Mus musculus Ppp6r1 (Serine/threonine-protein phosphatase 6 regulatory subunit 1) [Q7TSI3]

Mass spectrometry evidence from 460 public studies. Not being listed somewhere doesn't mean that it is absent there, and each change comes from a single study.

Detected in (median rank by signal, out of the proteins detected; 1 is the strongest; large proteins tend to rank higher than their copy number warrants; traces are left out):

  peritoneal mast cells — no. 640 of 4700 (1 study)
  AML cells — no. 760 of 5600 (1 study)
  mast cells — no. 830 of 6600 (1 study)
  primary neurons — no. 1100 of 9200 (1 study)
  activated CD4+ T cells — no. 800 of 4600 (2 studies, 690 to 910)
  spleen T cells — no. 740 of 3300 (1 study)
  cytotoxic T cells — no. 1100 of 6600 (5 studies, 800 to 1300)
  naive CD4+ T cells — no. 820 of 3500 (4 studies, 410 to 1000)
  blood progenitor cells — no. 1300 of 8300 (1 study)
  naive CD8+ T cells — no. 1000 of 4700 (2 studies, 650 to 1400)
  B cells — no. 1200 of 6000 (3 studies, 760 to 2400)
  peritoneal exudate cells — no. 1100 of 4700 (1 study)
  CD8+ T cells — no. 1300 of 6500 (14 studies, middle half 1200 to 1600)
  femur — no. 1300 of 6200 (1 study)
  leukemia stem cells — no. 1200 of 6100 (2 studies, 790 to 1700)
  spleen B cells — no. 1200 of 5900 (2 studies, 1000 to 1400)
  activated B cells — no. 1400 of 7800 (2 studies, 1300 to 1500)
  spermatocytes — no. 1400 of 7000 (1 study)
  MutuDC cells — no. 1300 of 6400 (1 study)
  lung neutrophils — no. 1000 of 4000 (2 studies, 580 to 1500)
  blood basophils — no. 1000 of 3700 (1 study)
  forearm bone — no. 1400 of 6400 (1 study)
  bone marrow pro/pre-B cells — no. 1100 of 4200 (1 study)
  lineage-negative bone marrow cells — no. 1100 of 4000 (1 study)
  natural killer cells — no. 1200 of 4600 (2 studies, 970 to 1500)
  glomeruli — no. 1800 of 9700 (1 study)
  pelvis — no. 1400 of 6100 (1 study)
  bone marrow monocytes — no. 1200 of 4100 (1 study)
  Pfa1 cells — no. 1200 of 4100 (1 study)
  bone marrow — no. 1500 of 6200 (3 studies, 1200 to 2600)
  BMA3.1A7 cells — no. 1400 of 5500 (1 study)
  CD4+ T cells — no. 1600 of 6600 (8 studies, middle half 1400 to 1700)
  T cells — no. 1400 of 5100 (4 studies, 1000 to 1800)
  B16-F10 cells — no. 1700 of 7400 (1 study)
  Th2 cells — no. 1700 of 7200 (2 studies, 1300 to 2100)
  thymus — no. 1800 of 7800 (3 studies, 920 to 1900)
  splenic CD4+ T cells — no. 830 of 1700 (1 study)
  bone marrow neutrophils — no. 1300 of 4000 (3 studies, 780 to 1300)
  liver endothelial cells — no. 1300 of 4100 (1 study)
  immortalized macrophages — no. 1400 of 4900 (1 study)
  late 2-cell embryo — no. 1500 of 5200 (2 studies, 1200 to 1800)
  Ba/F3 cells — no. 1500 of 4900 (3 studies, 1500 to 2500)
  spleen — no. 1700 of 6600 (11 studies, middle half 1400 to 2100)
  spinal cord macrophages — no. 2000 of 8400 (1 study)
  late 1-cell embryo — no. 1600 of 5200 (2 studies, 1400 to 1800)
  MII oocytes — no. 1600 of 5200 (2 studies, 1400 to 1800)
  γδT17 cells — no. 1800 of 6100 (1 study)
  forebrain — no. 2000 of 7600 (1 study)
  blood myeloid cells — no. 1800 of 6000 (1 study)
  lymph node T cells — no. 1900 of 7000 (1 study)
  cultured microglia — no. 2000 of 7000 (1 study)
  spinal cord stem cell cultures — no. 1600 of 4900 (1 study)
  kidney abscess (Mus musculus with Staphylococcus aureus) — no. 1100 of 2100 (1 study)
  intestine — no. 2100 of 7600 (3 studies, 2100 to 3000)
  activated T cells — no. 1100 of 2300 (1 study)
  Hoxb8-derived neutrophils — no. 1500 of 3900 (1 study)
  pre-B cells — no. 1300 of 3000 (2 studies, 1200 to 1500)
  peritoneal macrophages — no. 2000 of 6800 (1 study)
  microglia — no. 2000 of 6300 (7 studies, 1500 to 2900)
  Hoxb8-derived macrophages — no. 1800 of 5100 (2 studies, 1600 to 1900)
  activated splenocytes — no. 1800 of 5000 (1 study)
  alveolar macrophages — no. 1600 of 4000 (1 study)
  large intestine — no. 2200 of 7300 (1 study)
  marginal zone B cells — no. 1800 of 4900 (1 study)
  muscle stem cells — no. 2100 of 6900 (1 study)
  splenic marginal zone B cells — no. 1800 of 4900 (1 study)
  subcutaneous white adipose tissue — no. 2200 of 7100 (2 studies, 1900 to 2400)
  reticulocytes — no. 1200 of 2000 (1 study)
  J774A.1 cells — no. 2000 of 5900 (1 study)
  Hoxb8 progenitor cells — no. 1800 of 4800 (1 study)
  lens fiber cells — no. 1300 of 2300 (1 study)
  cortical neurons — no. 2000 of 5800 (6 studies, 1200 to 4000)
  calvaria — no. 1800 of 4600 (1 study)
  liver sinusoidal endothelial cells — no. 2200 of 6500 (1 study)
  T-cell blasts — no. 1700 of 4100 (1 study)
  Paneth cells (Mus musculus with Salmonella enterica) — no. 1800 of 4600 (1 study)
  podocytes — no. 2400 of 7400 (1 study)
  nucleus accumbens — no. 2000 of 5400 (1 study)
  preMegE bone marrow progenitors — no. 1800 of 4200 (1 study)
  preCFU-E bone marrow progenitors — no. 1800 of 4400 (1 study)
  bone marrow-derived dendritic cells — no. 1600 of 3200 (1 study)
  neural stem cells — no. 2300 of 6500 (2 studies, 1800 to 2700)
  bone marrow-derived macrophages — no. 2200 of 6200 (8 studies, middle half 1400 to 2600)
  B16 cells — no. 2100 of 5600 (1 study)
  testis — no. 2300 of 6600 (6 studies, 520 to 3500)
  hematopoietic progenitor cells — no. 2400 of 6600 (1 study)
  colon epithelial cells — no. 2400 of 6800 (3 studies, 2100 to 2500)
  preosteoclasts — no. 2200 of 5600 (1 study)
  epididymal white adipose tissue — no. 2300 of 6200 (3 studies, 2000 to 2800)
  Paneth cells — no. 2000 of 4600 (1 study)
  quadriceps muscle — no. 2000 of 4700 (2 studies, 1900 to 2200)
  embryo — no. 2200 of 5400 (2 studies, 1300 to 3100)
  synovial fluid cells — no. 1700 of 3100 (1 study)
  oocytes — no. 1800 of 3700 (3 studies, 950 to 2400)
  RAW264.7 cells — no. 2200 of 5300 (3 studies, 2000 to 2700)
  gonadal adipose tissue — no. 2400 of 6400 (1 study)
  immortalized bone marrow-derived macrophages — no. 2100 of 4800 (4 studies, 1700 to 2400)
  lung tumor — no. 2200 of 5000 (2 studies, 2100 to 2200)
  lung — no. 2400 of 6300 (13 studies, middle half 2200 to 2700)
  left atrium — no. 2300 of 5500 (1 study)
  bone marrow inflammatory monocytes — no. 2600 of 6700 (1 study)
  right atrium — no. 2300 of 5500 (1 study)
  spermatogonia — no. 2400 of 5900 (2 studies, 1700 to 3200)
  splenic red pulp macrophages — no. 2600 of 6400 (1 study)
  round spermatids — no. 2600 of 6100 (2 studies, 2500 to 2600)
  colon — no. 2300 of 4800 (7 studies, 1800 to 2600)
  full-grown oocytes — no. 2000 of 3800 (2 studies, 1400 to 2700)
  ileum — no. 2600 of 6100 (1 study)
  Th17 cells — no. 2200 of 4600 (2 studies, 2100 to 2400)
  glomerulus — no. 2600 of 6100 (3 studies, 1900 to 4200)
  calvarial osteoblasts — no. 2300 of 4800 (1 study)
  oocytes and preimplantation embryos — no. 1700 of 2600 (1 study)
  embryo head — no. 2900 of 7400 (1 study)
  cortical neurons (Mus musculus with West Nile virus) — no. 2300 of 4800 (1 study)
  back skin — no. 2000 of 3600 (1 study)
  intestinal epithelial cells — no. 2900 of 7300 (1 study)
  posterior presomitic mesoderm — no. 2900 of 7400 (1 study)
  pericytes — no. 2400 of 5000 (1 study)
  midbrain — no. 2400 of 5100 (1 study)
  bEnd.3 cells — no. 2500 of 5300 (2 studies)
  mini-oocytes — no. 2700 of 6000 (1 study)
  MIN6 cells — no. 3200 of 8300 (1 study)
  proximal colon — no. 2700 of 5900 (1 study)
  C2C12 cells — no. 2800 of 6100 (2 studies, 2600 to 2900)
  osteoclasts — no. 2100 of 3400 (1 study)
  Neuro-2a cells — no. 3000 of 7200 (2 studies, 2500 to 3600)
  small intestine — no. 2800 of 6000 (2 studies, 1200 to 4300)
  fetal liver HSPCs — no. 2200 of 3800 (1 study)
  pancreatic islets — no. 3000 of 7200 (4 studies, 2400 to 3700)
  induced regulatory T cells — no. 2200 of 3800 (1 study)
  hippocampal neurons — no. 3100 of 7300 (2 studies, 3000 to 3200)
  diaphragm — no. 2800 of 6100 (1 study)
  distal colon — no. 2800 of 6000 (1 study)
  adipose tissue — no. 2900 of 6500 (1 study)
  anterior presomitic mesoderm — no. 3100 of 7500 (1 study)
  kidney glomerulus — no. 3400 of 8800 (1 study)
  IMG microglial cells — no. 3200 of 7700 (2 studies, 2700 to 3700)
  embryonic fibroblasts — no. 3000 of 6600 (16 studies, middle half 2800 to 3900)
  liver — no. 2700 of 5500 (57 studies, middle half 2300 to 3100)
  brain — no. 2900 of 6000 (26 studies, middle half 2700 to 3500)
  striatum — no. 2700 of 5400 (6 studies, 1900 to 4000)
  heart left ventricle — no. 2600 of 5000 (3 studies, 2300 to 2800)
  cerebral cortex — no. 3100 of 6700 (8 studies, middle half 2600 to 3800)
  kidney — no. 3000 of 6600 (13 studies, middle half 2900 to 3400)
  NSC-34 cells — no. 3000 of 6300 (1 study)
  BV-2 cells — no. 3000 of 6200 (3 studies, 2100 to 3800)
  skeletal muscle — no. 2300 of 3800 (5 studies, 2200 to 3100)
  cecum — no. 2500 of 4200 (1 study)
  cortical astrocytes — no. 3100 of 6500 (1 study)
  intestinal organoids — no. 2800 of 5300 (2 studies, 2500 to 3100)
  stomach — no. 3400 of 7700 (3 studies, 2000 to 3600)
  skin fibroblasts — no. 2800 of 5400 (1 study)
  somites — no. 3400 of 7500 (1 study)
  soleus muscle — no. 2800 of 5000 (3 studies, 2500 to 2900)
  inhibitory forebrain neurons — no. 2400 of 3800 (1 study)
  right ventricle — no. 2800 of 4900 (3 studies, 2700 to 2800)
  macrophages — no. 2900 of 5500 (2 studies, 2500 to 3400)
  fibroblasts — no. 3200 of 6400 (2 studies)
  E0771 cells — no. 3100 of 6000 (1 study)
  NIH-3T3 cells — no. 2900 of 5300 (6 studies, 2400 to 3800)
  thalamus — no. 3800 of 8800 (1 study)
  MH22a cells — no. 3200 of 6300 (1 study)
  hippocampus — no. 3100 of 5800 (15 studies, middle half 2700 to 3600)
  left ventricle — no. 2800 of 4900 (4 studies, 2700 to 3300)
  brown adipose tissue — no. 3000 of 5300 (4 studies, 2000 to 3500)
  cultured hippocampal neurons — no. 2700 of 4400 (1 study)
  hypothalamus — no. 3300 of 6700 (4 studies, 1100 to 4600)
  nucleus pulposus — no. 2700 of 4300 (1 study)
  heart — no. 2900 of 4700 (13 studies, middle half 2000 to 3100)
  kidney tubules — no. 3200 of 6100 (2 studies, 2900 to 3500)
  sublingual gland — no. 2600 of 3900 (1 study)
  retina — no. 3600 of 7500 (2 studies, 2600 to 4600)
  embryonic cerebral cortex — no. 3300 of 6200 (2 studies, 2600 to 3900)
  embryonic stem cells — no. 3000 of 5200 (17 studies, middle half 2800 to 3300)
  N9 microglia — no. 3300 of 6300 (1 study)
  pancreatic cancer organoids — no. 3000 of 5100 (1 study)
  liver-recruited macrophages — no. 2800 of 4600 (1 study)
  visceral adipose tissue — no. 3900 of 8700 (1 study)
  thoracic aorta — no. 3800 of 7900 (1 study)
  spinal cord — no. 3100 of 5300 (2 studies, 2000 to 4200)
  cortex — no. 3500 of 6700 (1 study)
  jejunum — no. 3700 of 7600 (2 studies, 3600 to 3800)
  iKras PDAC cells — no. 3100 of 5100 (1 study)
  spinal cord neural stem cells — no. 3100 of 5400 (1 study)
  pancreatic cancer cells — no. 3600 of 7100 (1 study)
  gonadal white adipocytes — no. 3800 of 7600 (1 study)
  head — no. 3300 of 5800 (1 study)
  small cell lung cancer cells — no. 3300 of 5700 (1 study)
  prefrontal cortex — no. 3500 of 6200 (3 studies, 3100 to 3500)
  CLU177 cells — no. 2900 of 4100 (1 study)
  ovary — no. 3700 of 6900 (2 studies, 3500 to 3900)
  hepatoma cells — no. 4200 of 8600 (1 study)
  neocortex — no. 3200 of 5100 (1 study)
  astrocytes — no. 3700 of 6800 (2 studies, 3100 to 4300)
  cortical cultures — no. 2900 of 4200 (1 study)
  lung adenocarcinoma cells — no. 3400 of 5500 (1 study)
  dorsal root ganglion — no. 4000 of 7900 (3 studies, 3300 to 4100)
  subcutaneous adipose tissue — no. 4200 of 8700 (1 study)
  tenocytes — no. 3600 of 6200 (1 study)
  sciatic nerve — no. 3800 of 6700 (4 studies, 2000 to 3900)
  colon (Mus musculus with Citrobacter rodentium) — no. 3200 of 4700 (1 study)
  brain endothelial cells — no. 3500 of 5500 (3 studies, 1800 to 4300)
  LM3 cells — no. 3600 of 5800 (1 study)
  colon epithelium (Mus musculus with Citrobacter rodentium) — no. 3700 of 6300 (1 study)
  paw skin — no. 4000 of 6900 (2 studies, 3900 to 4100)
  primary myoblasts — no. 3700 of 6000 (1 study)
  cerebellum — no. 4000 of 7000 (2 studies, 4000 to 4100)
  cardiac outflow tract — no. 3900 of 6200 (1 study)
  lung fibroblasts — no. 4100 of 7100 (1 study)
  gastruloids — no. 3700 of 5500 (1 study)
  cancer-associated fibroblasts — no. 3700 of 5500 (1 study)
  LLC cells — no. 3800 of 5500 (1 study)
  Hepa 1-6 cells — no. 4500 of 7800 (1 study)
  pancreas — no. 4500 of 7400 (2 studies, 3600 to 5300)
  hepatocytes — no. 4700 of 7600 (3 studies, 1800 to 4700)
  ML-1 cells — no. 4500 of 7000 (1 study)
  pluripotent stem cells — no. 4600 of 7000 (1 study)
  mammary xenograft tumor (Homo sapiens with Mus musculus) — no. 5800 of 8300 (1 study)

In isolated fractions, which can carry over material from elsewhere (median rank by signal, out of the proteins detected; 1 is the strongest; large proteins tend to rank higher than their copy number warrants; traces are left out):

  lung, extracellular vesicles — no. 590 of 3600 (1 study)
  brain endothelial cells, extracellular vesicles — no. 860 of 4900 (1 study)
  induced regulatory T cells, cell surface — no. 590 of 2400 (1 study)
  bone marrow, cytoplasm — no. 1100 of 7300 (1 study)
  bone marrow neutrophils, neutrophil extracellular traps — no. 970 of 4600 (1 study)
  hippocampus, cytosol — no. 1700 of 7800 (1 study)
  cerebral cortex, cytosol — no. 1800 of 8200 (1 study)
  gonadal white adipocytes, culture medium — no. 1900 of 6900 (1 study)
  lung, nuclear extract — no. 2100 of 7400 (1 study)
  cerebral cortex, synaptoneurosomes — no. 2500 of 8600 (1 study)

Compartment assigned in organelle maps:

  cytosol — kidney
  cytoplasm — liver

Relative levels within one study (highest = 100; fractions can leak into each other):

  thymus 100, spleen 60, lung 8
  MII oocytes 100, late 1-cell embryo 96, late 2-cell embryo 92, 4-cell embryo 90, down to blastocyst 41
  microglia 100, cultured microglia 70, BV-2 cells 33
  spleen 100, bone marrow 98, small intestine 97, lung 82, down to heart 29
  fractions of neural stem cells: cytosol 100, whole 68, nucleus 14

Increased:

  day 4 neutrophils vs day 0 progenitors, control cells, in neutrophils differentiated from mouse Hoxb8 cells for 4 days vs mouse Hoxb8 cell-derived progenitors, before differentiation: 1.5x (n=3)
  ethanol vs untreated, in wild-type cells, in mouse kidney medullary (KM) cells: 2.5x (n=3)
  tirapazamine-resistant subline (kept in 5 µM tirapazamine) vs parental line, in mouse MH22a hepatoma cells: 1.5x (n=3)
  round spermatids vs late diplotene spermatocytes, in sorted male germ cells from mouse testis: 2.1x (n=3)

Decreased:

  wild-type C. rodentium-attached cells (6 dpi) vs uninfected, in EpCAM+ colonic epithelial cells sorted from distal colon of C57BL/6 mice: 1.6x (n=3)
  CRM12 C. rodentium-attached cells (6 dpi) vs uninfected, in EpCAM+ colonic epithelial cells sorted from distal colon of C57BL/6 mice: 1.7x (n=3)
  CYLD-deficient vs wild-type, day 3 of reprogramming, in mouse embryonic fibroblasts and early iPSC colonies during reprogramming with Yamanaka factors: 2x (n=3)
  CYLD-deficient vs wild-type, day 4 of reprogramming, in mouse embryonic fibroblasts and early iPSC colonies during reprogramming with Yamanaka factors: 1.7x (n=3)
  young plasma sEV injection vs PBS injection, in kidney of 21-month-old male C57BL/6J mice: 1.3x (n=4)
  osmotic stress (sucrose 450 mosm/L, 24 h) vs control medium, both mock transfected, in mouse embryonic fibroblast (MEF) cells: 3.2x (n=5)
  24 h 2D culture of primary hepatocytes vs whole liver, in primary hepatocytes isolated from liver of adult male C57BL/6NTac mice and 2D-cultured vs liver of adult male C57BL/6NTac mice: 1.5x (n=8)
  zygotene vs leptotene spermatocytes, in sorted male germ cells from mouse testis: 1.5x (n=3)
  Mov10l1 conditional knockout vs littermate control, in testes of adult mice: 1.7x (n=5)

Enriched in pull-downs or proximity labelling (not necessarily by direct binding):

  astrocyte TurboID pull-down vs tdTomato control pull-down, both PBS-injected, in streptavidin pull-downs of biotinylated proteins from cortex of adult mice with astrocyte-specific AAV expression: 4.5x (n=3)
  CD5-OST pull-down vs wild-type control pull-down, not stimulated, in Strep-Tactin pull-downs from short-term expanded primary CD4+ T cells of mice: 5.6x (n=3)
  CD5-OST pull-down vs wild-type control pull-down, anti-CD3 and anti-CD4 stimulation for 30 s, in Strep-Tactin pull-downs from short-term expanded primary CD4+ T cells of mice: 8.5x (n=3)
  CD5-OST pull-down vs wild-type control pull-down, anti-CD3 and anti-CD4 stimulation for 120 s, in Strep-Tactin pull-downs from short-term expanded primary CD4+ T cells of mice: 5.7x (n=3)
  CD3ζ-OST pull-down vs untagged control, both stimulated with N4 for 30 s, in Strep-Tactin pull-downs from short-term expanded OT-I CD8+ T cells of mice: 3x (n=3)
  Myc-BirA*-TRIM67 deltaRING pull-down vs Myc-BirA* alone, in streptavidin pull-downs of biotinylated proteins from cultured mouse embryonic cortical neurons: 3.2x (n=2)
  wild-type bait pull-down vs control pull-down, in affinity pull-downs from cultured mouse cells: quantified only in wild-type bait (n=3)
  microcystin-LR beads vs empty beads, double knockout cells, in microcystin-LR bead pull-downs from mouse embryonic fibroblasts: 3.7x (n=3)
  R4 peptide pull-down vs N4 control peptide pull-down, in pull-downs with biotinylated peptides from sciatic nerve axoplasm of mice: quantified only in R4 peptide (n=3)

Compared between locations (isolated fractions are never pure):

  liver vs brain, in Mus musculus: 1.3x higher (n=2)
  nucleus vs whole cell input, in mouse neural stem cells: 4.8x lower (n=4)
  nucleus vs cytosol, in mouse neural stem cells: 7.2x lower (n=4)
  sorted mast cells vs total peritoneal exudate cells, in Mus musculus: 1.7x higher (n=6)
  right atrium vs right ventricle, in heart tissue of mice: 1.7x higher (n=3)
  TIS vs parental cell lysate, in Mus musculus T-cell blasts: 2.5x lower (n=3)
  exosomes vs parental cell lysate, in Mus musculus T-cell blasts: 180x lower (n=3)
  exosomes vs parental cell lysate, in Mus musculus T-cell blasts: 5.1x lower (n=3)

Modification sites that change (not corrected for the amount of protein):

  S529 phosphorylation (Q7TSI3): JAK2 V617F vs wild-type JAK2, both untreated, in mouse Ba/F3 pro-B cells expressing JAK2: 2.6x higher (n=4)
  S529 phosphorylation (Q7TSI3): EPO vs untreated, wild-type JAK2, in mouse Ba/F3 pro-B cells expressing JAK2: 2.3x higher (n=4)
  S529 and/or S530 phosphorylation (Q7TSI3): MEK inhibitor vs DMSO, in mouse Ba/F3 pro-B cells expressing JAK2 V617F: 2.7x lower (n=4)
  S530 phosphorylation (Q7TSI3): JAK2 V617F vs wild-type JAK2, both untreated, in mouse Ba/F3 pro-B cells expressing JAK2: 2.6x higher (n=4)
  S530 phosphorylation (Q7TSI3): EPO vs untreated, wild-type JAK2, in mouse Ba/F3 pro-B cells expressing JAK2: 2.3x higher (n=4)
  S530 phosphorylation (Q7TSI3): 4OHT induction of cRAF-ErT2 (2 h) vs non-induced, both with DMSO, in Erk1-knockout, Erk2-null mouse embryonic stem cells expressing analogue-sensitive Erk2 Q103A and inducible cRAF-ErT2: 1.6x higher (n=3)
  S531 phosphorylation (Q7TSI3): JAK2 V617F vs wild-type JAK2, both untreated, in mouse Ba/F3 pro-B cells expressing JAK2: 2.3x higher (n=4)
  S531 phosphorylation (Q7TSI3): day 3 vs day 1 after plating, wild-type Erk1, in mouse NIH3T3 cell clones stably expressing human Erk1: 2.8x higher (n=3)
  S738 phosphorylation (Q7TSI3): JAK2 V617F vs wild-type JAK2, both untreated, in mouse Ba/F3 pro-B cells expressing JAK2: quantified only in V617F untreated (n=4)
  S739 phosphorylation (Q7TSI3): insulin (100 nM, 10 min) vs no insulin, in control cells, in mouse 3T3-L1 adipocytes differentiated in culture: 7.5x higher (n=6)
  S739 phosphorylation (Q7TSI3): insulin (100 nM, 10 min) vs no insulin, in chronic insulin-treated cells, in mouse 3T3-L1 adipocytes differentiated in culture: 2.1x higher (n=4)
  S739 phosphorylation (Q7TSI3): insulin (100 nM, 10 min) vs no insulin, in dexamethasone-treated cells, in mouse 3T3-L1 adipocytes differentiated in culture: 4.8x higher (n=4)
  S739 phosphorylation (Q7TSI3): insulin (100 nM, 10 min) vs no insulin, in TNF-treated cells, in mouse 3T3-L1 adipocytes differentiated in culture: 4.3x higher (n=4); this study has 3 more such comparisons
  S739 phosphorylation (Q7TSI3): MEK inhibitor vs DMSO, in mouse Ba/F3 pro-B cells expressing JAK2 V617F: 2.7x lower (n=4)
  S739 phosphorylation (Q7TSI3): quizartinib (24 h) vs untreated, in mouse Ba/F3 cells expressing FLT3-ITD with the insertion in the juxtamembrane domain: 3.1x lower (n=4)
  S739 phosphorylation (Q7TSI3): Fgfr2 lacking exon 18 overexpression vs GFP, in mouse NMuMG mammary epithelial cells stably expressing the indicated construct: 2.2x higher (n=4)
  S739 phosphorylation (Q7TSI3): Fgfr2 lacking exon 18 vs full-length Fgfr2, in mouse NMuMG mammary epithelial cells stably expressing the indicated construct: 1.9x higher (n=4)
  S739 phosphorylation (Q7TSI3): Fgfr2 lacking exon 18 fused to Bicc1 vs full-length Fgfr2 fused to Bicc1, in mouse NMuMG mammary epithelial cells stably expressing the indicated construct: 1.5x higher (n=3)
  S745 phosphorylation (Q7TSI3): insulin (100 nM, 10 min) vs no insulin, in control cells, in mouse 3T3-L1 adipocytes differentiated in culture: 2.4x higher (n=6)
  S745 phosphorylation (Q7TSI3): insulin (100 nM, 10 min) vs no insulin, in TNF-treated cells, in mouse 3T3-L1 adipocytes differentiated in culture: 1.9x higher (n=4)
  S745 phosphorylation (Q7TSI3): insulin (100 nM, 10 min) vs no insulin, in MPQ-treated cells, in mouse 3T3-L1 adipocytes differentiated in culture: 2.5x higher (n=4)
  S745 phosphorylation (Q7TSI3): insulin (100 nM, 10 min) vs no insulin, in antimycin A-treated cells, in mouse 3T3-L1 adipocytes differentiated in culture: 1.7x higher (n=4); this study has 2 more such comparisons
  S745 phosphorylation (Q7TSI3): EPO vs untreated, wild-type JAK2, in mouse Ba/F3 pro-B cells expressing JAK2: 1.5x higher (n=4)
  S745 phosphorylation (Q7TSI3): HBSS starvation (1 h) vs fed DMEM, in ULK1-re-expressing cells, in ULK1/ULK2 double knockout mouse embryonic fibroblasts: 1.7x higher (n=5)
  S745 phosphorylation (Q7TSI3): etoposide (0.5 µM, 4 h) vs untreated, in mouse embryonic stem cells grown in SILAC medium: 2.7x lower (n=2)
  S817 phosphorylation (Q7TSI3): JAK2 V617F vs wild-type JAK2, both untreated, in mouse Ba/F3 pro-B cells expressing JAK2: 2.1x higher (n=4)
  S817 phosphorylation (Q7TSI3): EPO vs untreated, wild-type JAK2, in mouse Ba/F3 pro-B cells expressing JAK2: quantified only in WT untreated (n=4)
  S826 phosphorylation (Q7TSI3): HBSS starvation (1 h) vs fed DMEM, in ULK1-re-expressing cells, in ULK1/ULK2 double knockout mouse embryonic fibroblasts: 1.6x higher (n=5)
  T524 phosphorylation (Q7TSI3): JAK2 V617F vs wild-type JAK2, both untreated, in mouse Ba/F3 pro-B cells expressing JAK2: 20x higher (n=4)
  T524 phosphorylation (Q7TSI3): 4OHT induction of cRAF-ErT2 (2 h) vs non-induced, both with DMSO, in Erk1-knockout, Erk2-null mouse embryonic stem cells expressing analogue-sensitive Erk2 Q103A and inducible cRAF-ErT2: 1.8x higher (n=3)